== Yjefn3 YjeF N-terminal domain containing 3, Rattus norvegicus ==

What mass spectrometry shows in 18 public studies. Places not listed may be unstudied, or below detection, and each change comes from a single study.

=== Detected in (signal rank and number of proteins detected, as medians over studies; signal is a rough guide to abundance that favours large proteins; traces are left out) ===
  medial amygdala: #1800 of 4500 (1 study)
  cardiomyocyte-neuron co-culture: #1600 of 2500 (1 study)
  hippocampus: #2400 of 5200 (6 studies, 1400 to 2900)
  cerebral cortex: #2200 of 3900 (1 study)
  neocortex: #2100 of 3300 (1 study)
  medial prefrontal cortex: #2600 of 4500 (1 study)
  brain: #3000 of 5700 (2 studies, 1700 to 4400)
  frontal cortex: #3800 of 5800 (2 studies, 3200 to 4400)
  INS-1E cells: #4300 of 6300 (2 studies, 1700 to 6900)

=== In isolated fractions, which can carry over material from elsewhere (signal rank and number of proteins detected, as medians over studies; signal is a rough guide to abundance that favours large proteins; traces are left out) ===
  heart, mitochondria: #85 of 790 (1 study)

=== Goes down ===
  NHE6 knockout vs wild type, in hippocampus of 8.5-month-old male rats: 1.6× (n=7)
  Tbx18 transduction vs GFP transduction, in neonatal rat ventricular myocytes in culture: 1.3× (n=5)

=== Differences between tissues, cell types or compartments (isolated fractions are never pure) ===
  nucleus vs total lysate, in Rattus norvegicus INS-1E cells: 3× higher (n=3)